Title: TG 16:0_40:2

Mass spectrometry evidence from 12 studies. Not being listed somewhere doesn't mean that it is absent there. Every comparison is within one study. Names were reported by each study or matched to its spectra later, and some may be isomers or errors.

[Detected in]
- blood plasma (Homo sapiens) | 3 studies
- liver (Mus musculus) | 2 studies
- umbilical cord blood plasma (Homo sapiens) | 1 study
- MCF-7 cells (Homo sapiens) | 1 study
- T-47D cells (Homo sapiens) | 1 study
- A549 cells (Homo sapiens) | 1 study
- T3M4 cells (Homo sapiens) | 1 study
- bone marrow-derived macrophages (Mus musculus) | 1 study
- liver tumor (Mus musculus) | 1 study
- white adipose tissue (Myotis lucifugus) | 1 study

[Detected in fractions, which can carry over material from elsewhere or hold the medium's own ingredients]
- SH-SY5Y cells, endolysosomes (Homo sapiens) | 1 study

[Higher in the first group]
- bone marrow-derived macrophages from male C57BL/6J mice | acetylated LDL preload vs untreated | 9.9-fold (n=4)
- bone marrow-derived macrophages from male C57BL/6J mice | TLR2 ligand (48 h) vs untreated | 1.9-fold (n=4)
- bone marrow-derived macrophages from male C57BL/6J mice | TLR3 ligand (48 h) vs untreated | 24-fold (n=4)
- bone marrow-derived macrophages from male C57BL/6J mice | TLR4 ligand (48 h) vs untreated | 38-fold (n=4); this study has 7 more such comparisons
- bone marrow-derived macrophages differentiated in culture from C57BL/6J mice | TLR2 ligand (24 h) vs untreated | 2-fold (n=4)
- bone marrow-derived macrophages differentiated in culture from C57BL/6J mice | TLR3 ligand (24 h) vs untreated | 3.5-fold (n=4)
- bone marrow-derived macrophages differentiated in culture from C57BL/6J mice | TLR4 ligand (24 h) vs untreated | 3.2-fold (n=4)
- bone marrow-derived macrophages differentiated in culture from C57BL/6J mice | TLR7 ligand (24 h) vs untreated | 1.8-fold (n=4); this study has 6 more such comparisons
- bone marrow-derived macrophages from C57BL/6J mice | TLR2 ligand (48 h) vs untreated | 4-fold (n=4)
- bone marrow-derived macrophages from C57BL/6J mice | TLR3 ligand (48 h) vs untreated | 44-fold (n=4)
- bone marrow-derived macrophages from C57BL/6J mice | TLR4 ligand (48 h) vs untreated | 23-fold (n=4)
- bone marrow-derived macrophages from C57BL/6J mice | TLR7 ligand (48 h) vs untreated | 16-fold (n=4); this study has 2 more such comparisons
- bone marrow-derived macrophages from C57BL/6J mice, wild-type | interferon-gamma vs untreated | 2.6-fold (n=4)
- bone marrow-derived macrophages from C57BL/6J mice, wild-type | TLR3 ligand vs untreated | 13-fold (n=4)
- bone marrow-derived macrophages from C57BL/6J mice, wild-type | TLR4 ligand vs untreated | 7.1-fold (n=4)
- bone marrow-derived macrophages from C57BL/6J mice, wild-type | TLR4 ligand plus interferon-gamma vs untreated | 13-fold (n=4); this study has 3 more such comparisons
- liver of adult male C57BL/6N mice | high fat diet vs control diet, both PBS injected | 7.4-fold (n=4)
- human MCF-7 breast cancer cells | palbociclib (200 nM, 7 days) vs DMSO | 2.4-fold (n=4)
- human MCF-7 breast cancer cells | giredestrant plus palbociclib (7 days) vs DMSO | 3.4-fold (n=4)

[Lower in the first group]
- human T-47D breast cancer cells | giredestrant (1 nM, 7 days) vs DMSO | 2.5-fold (n=4)
- human T-47D breast cancer cells | palbociclib (200 nM, 7 days) vs DMSO | 1.7-fold (n=4)
- human T-47D breast cancer cells | giredestrant plus palbociclib (7 days) vs DMSO | 6.2-fold (n=4)